Arl6 ADP-ribosylation factor-like protein 6 in Mus musculus [O88848]

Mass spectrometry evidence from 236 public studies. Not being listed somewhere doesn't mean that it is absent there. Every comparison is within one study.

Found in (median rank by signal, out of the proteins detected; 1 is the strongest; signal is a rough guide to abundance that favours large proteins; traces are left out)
* MutuDC cells: #990 of 5200 (1 study)
* neural retina: #1200 of 6200 (2 studies, 700 to 1700)
* Hepa 1-6 cells: #1400 of 7800 (1 study)
* cone photoreceptors: #540 of 1100 (1 study)
* retina: #1000 of 3000 (14 studies, middle half 730 to 1200)
* round spermatids: #1600 of 6100 (2 studies, 1400 to 1700)
* rod photoreceptors: #680 of 1100 (1 study)
* B16-F10 cells: #1800 of 7400 (1 study)
* thoracic aorta: #2000 of 7900 (1 study)
* forebrain: #2000 of 7600 (1 study)
* oocytes and preimplantation embryos: #1200 of 2600 (1 study)
* pluripotent stem cells: #2000 of 7000 (1 study)
* cortex: #2000 of 6700 (1 study)
* B16 cells: #1900 of 5600 (1 study)
* mIMCD3 cells: #1900 of 5400 (1 study)
* embryo head: #2300 of 7400 (1 study)
* MIN6 cells: #2400 of 8300 (1 study)
* ML-1 cells: #2200 of 7000 (1 study)
* testis: #2000 of 5500 (8 studies, middle half 1900 to 3000)
* nucleus accumbens: #2100 of 5400 (1 study)
* neural stem cells: #2200 of 6000 (2 studies, 2000 to 2400)
* LLC cells: #2100 of 5500 (1 study)
* lens: #1600 of 3100 (2 studies, 1100 to 2100)
* lens fiber cells: #1400 of 2400 (1 study)
* brainstem: #2100 of 5000 (2 studies, 1600 to 2700)
* spinal cord neural stem cells: #2300 of 5400 (1 study)
* kidney: #2400 of 5800 (18 studies, middle half 2400 to 3500)
* thalamus: #3000 of 8800 (1 study)
* glomerulus: #2800 of 7400 (2 studies, 2800 to 2900)
* pancreatic islets: #3000 of 8400 (3 studies, 2900 to 3300)
* prefrontal cortex: #2600 of 5600 (4 studies, 2200 to 2900)
* embryonic stem cells: #2500 of 5000 (15 studies, middle half 2100 to 3000)
* hippocampal neurons: #3000 of 7300 (2 studies, 2700 to 3300)
* GT1-7 cells: #2100 of 3700 (1 study)
* brain: #2700 of 6000 (29 studies, middle half 2200 to 3500)
* small cell lung cancer cells: #2700 of 5700 (1 study)
* brown adipose tissue: #2800 of 6000 (3 studies, 2600 to 5300)
* NIH-3T3 cells: #2800 of 5800 (2 studies, 2300 to 3400)
* LM3 cells: #2800 of 5800 (1 study)
* 3T3-L1 adipocytes: #2100 of 3000 (1 study)
* adipose tissue: #3200 of 6500 (1 study)
* Pfa1 cells: #2500 of 4100 (1 study)
* C2C12 cells: #3300 of 7200 (1 study)
* striatum: #3300 of 7200 (4 studies, 2700 to 4500)
* hippocampus: #3000 of 5800 (19 studies, middle half 2700 to 3600)
* brain endothelial cells: #2900 of 5500 (3 studies, 2600 to 3700)
* oocytes: #2400 of 3700 (1 study)
* cardiomyocytes: #3000 of 5800 (2 studies, 2400 to 3700)
* neocortex: #2900 of 5100 (1 study)
* lung tumor: #2700 of 4400 (1 study)
* spinal cord: #2900 of 5300 (2 studies, 2300 to 3600)
* retinal progenitor cells: #2800 of 4700 (1 study)
* cerebral cortex: #3300 of 6700 (8 studies, middle half 2600 to 3700)
* cerebellum: #3200 of 6300 (6 studies, 1700 to 3700)
* gastruloids: #2900 of 5000 (1 study)
* somites: #3600 of 7500 (1 study)
* γδT17 cells: #3300 of 6100 (1 study)
* primary myoblasts: #3300 of 6000 (1 study)
* head: #3200 of 5800 (1 study)
* cultured microglia: #3600 of 7000 (1 study)
* mini-oocytes: #3300 of 6000 (1 study)
* primary neurons: #4100 of 9200 (1 study)
* kidney tubules: #3400 of 6100 (2 studies, 3000 to 3700)
* spermatocytes: #3600 of 7000 (1 study)
* hypothalamus: #3600 of 6700 (4 studies, 2000 to 4300)
* anterior presomitic mesoderm: #3800 of 7500 (1 study)
* skin fibroblasts: #3200 of 5400 (1 study)
* CLU177 cells: #2800 of 4100 (1 study)
* cortical neurons: #3500 of 6000 (3 studies, 2300 to 3900)
* embryonic fibroblasts: #3700 of 6900 (10 studies, middle half 2700 to 3900)
* neuroblastoma tumor: #4100 of 8200 (2 studies, 3200 to 4900)
* cultured hippocampal neurons: #3000 of 4400 (1 study)
* activated splenocytes: #3200 of 5000 (1 study)
* glomeruli: #4600 of 9700 (1 study)
* spinal cord stem cell cultures: #3300 of 4900 (1 study)
* cancer-associated fibroblasts: #3500 of 5500 (1 study)
* kidney glomerulus: #4400 of 8800 (1 study)
* embryo: #3700 of 5700 (1 study)
* posterior presomitic mesoderm: #4300 of 7400 (1 study)
* iKras PDAC cells: #3600 of 5100 (1 study)
* muscle stem cells: #4100 of 6900 (1 study)
* cortical astrocytes: #4000 of 6500 (1 study)
* dorsal root ganglion: #4700 of 8800 (2 studies, 4600 to 4800)
* lung fibroblasts: #4300 of 7100 (1 study)
* BV-2 cells: #4600 of 8100 (1 study)
* ovary: #4600 of 7900 (1 study)
* CD8+ T cells: #4500 of 7700 (2 studies, 4200 to 4900)
* liver: #4800 of 8100 (2 studies, 3900 to 5700)
* bone marrow-derived macrophages: #4700 of 7800 (3 studies, 4100 to 5000)
* astrocytes: #4400 of 6800 (2 studies, 4100 to 4800)
* subcutaneous adipose tissue: #5000 of 8700 (1 study)
* T cells: #4700 of 7400 (1 study)
* spermatogonia: #4700 of 7300 (1 study)
* lung: #4900 of 7900 (5 studies, 2800 to 5600)
* B cells: #4700 of 7500 (1 study)
* NSC-34 cells: #4400 of 6300 (1 study)
* podocytes: #4800 of 7400 (1 study)
* sciatic nerve: #4800 of 7100 (2 studies, 4600 to 4900)
* visceral adipose tissue: #5400 of 8700 (1 study)
* pancreatic cancer cells: #4900 of 7100 (1 study)
* hepatoma cells: #5400 of 8600 (1 study)
* fibroblasts: #5300 of 7900 (1 study)
* IMG microglial cells: #5600 of 8100 (1 study)

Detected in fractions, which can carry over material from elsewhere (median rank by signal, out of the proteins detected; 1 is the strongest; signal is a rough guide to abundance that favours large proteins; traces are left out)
* retina photoreceptor segments, photoreceptor segments: #330 of 3000 (1 study)
* brain and spinal cord, myelin: #970 of 4400 (1 study)
* dermal microvascular endothelial cells, extracellular vesicles: #990 of 3300 (1 study)
* brain microvessels, microvascular fragments: #2700 of 9100 (1 study)

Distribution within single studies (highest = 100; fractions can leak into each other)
* cultured microglia 100, BV-2 cells 53, microglia 21
* kidney 100, brain 98, liver 21
* fractions of neural stem cells: whole 100, cytosol 41, nucleus 32
* fractions of 4T1 cells: small extracellular vesicles 100, large extracellular vesicles 47, blebbisomes 37, 2800 g pellet 17, down to motile vesicles 14

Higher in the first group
* TLR9 ligand added vs none, in wild-type B cells stimulated with anti-IgM and anti-CD40 — splenic CD23+ B cells from mice, purified and stimulated in vitro — 1.5x (n=4)
* TLR9 ligand added vs none, in Rock1 knockout B cells stimulated with anti-IgM and anti-CD40 — splenic CD23+ B cells from mice, purified and stimulated in vitro — 1.4x (n=4)
* anti-IgM + anti-CD40 (40 h) vs naive — B cells purified from lymph nodes of adult C57BL/6 mice — quantified only in IgM + CD40 (n=3)
* anti-IgM + anti-CD40 + IL-4 (40 h) vs naive — B cells purified from lymph nodes of adult C57BL/6 mice — quantified only in IgM + CD40 + IL-4 (n=3)
* GATA-2 -77 enhancer mutant vs wild type — FACS-sorted blood progenitor cells from mice — 1.9x (n=3)
* CD3/CD28 activation for 48 h vs non-stimulated, empty vector — primary CD4+ T cells from mice transduced with an empty vector — 1.7x (n=4)
* CD3/CD28 stimulation for 48 h vs not stimulated, Foxk1 knockout — CD8+ T cells from wild-type mice — quantified only in KO 48 h (n=4)
* 72 h of epiblast-like cell induction vs untreated — mouse embryonic stem cells (E14TG2a) differentiated towards epiblast-like cells — 1.5x (n=4)
* 72 h vs 0 h — mouse embryonic stem cell-derived gastruloids — 1.6x (n=3)
* 4 weeks vs 1 week of age — kidney of C57BL/6J mice — 1.7x (n=10)
* hepatocyte Tsc1 knockout vs wild type — livers of adult female mice after 24 h fasting — 1.3x (n=4)
* hepatocyte Tsc1 knockout with RagA GTP vs wild type — livers of adult female mice after 24 h fasting — 1.4x (n=4)
* liver-specific Lonp1 knockout vs wild type — liver of mice — 2.4x (n=3)
* tirapazamine-resistant subline (kept in 5 µM tirapazamine) vs parental line — mouse MH22a hepatoma cells — 1.6x (n=3)
* 4F mini-oocytes (day 21) vs in vivo fully grown oocytes — oocyte-like cells (mini-oocytes) induced in culture from mouse embryonic stem cells vs fully grown oocytes collected from ovaries of mice — 2.6x (n=3)
* homozygous Gpatch11 exon 4 deletion mutant vs wild type — retina of Gpatch11 wild-type and mutant mice, total lysate (input) — 1.8x (n=4)
* early pachytene vs zygotene spermatocytes — sorted male germ cells from mouse testis — 1.9x (n=3)

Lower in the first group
* Myc knockout vs control — splenic follicular B cells from mice, sorted and activated in culture with anti-IgM and IL-4 for 24 h — 1.9x (n=3)
* MYCi361 vs untreated, both activated — primary B cells from mouse lymph nodes — 3x (n=3)
* 2i + LIF medium vs serum + LIF medium — 46C mouse embryonic stem cells — 1.8x (n=2)
* Slc6a6 (TauT) knockout vs wild type — Lin-negative leukemia stem cells sorted from spleens of leukemic mice — 1.9x (n=5)
* rd10 retinal degeneration vs wild type, both dark-reared — retina of dark-reared C57BL/6J mice at about postnatal day 37 — 1.5x (n=4)
* rd10 retinal degeneration vs wild type — retinas of young adult C57BL/6J mice raised in the dark until P28 then in cyclic light — 2.7x (n=6)
* imiquimod with vehicle gel vs vehicle gel only — back skin of adult mice — 1.7x (n=6)
* human aromatase overexpression (AROM+) vs wild type — testis of 11-month-old male mice — 2x (n=3)

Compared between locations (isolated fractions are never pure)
* MoVes vs small EVs — extracellular vesicles from mouse 4T1 breast cancer cells — 4.1x lower (n=3)
* MoVes vs large EVs — extracellular vesicles from mouse 4T1 breast cancer cells — 2.6x lower (n=3)
* kidney vs liver, ZT7 — Mus musculus nuclear extract — quantified only in Kidney ZT7 (n=3)
* liver vs brain — Mus musculus — 4.7x lower (n=2)
* nucleus vs whole cell input — mouse neural stem cells — 2.5x lower (n=4)
* pDC vs cDC1 — Mus musculus — 3x lower (n=4)
* outer nuclear layer vs photoreceptor segments, in control mice — Mus musculus — 5.7x lower (n=6)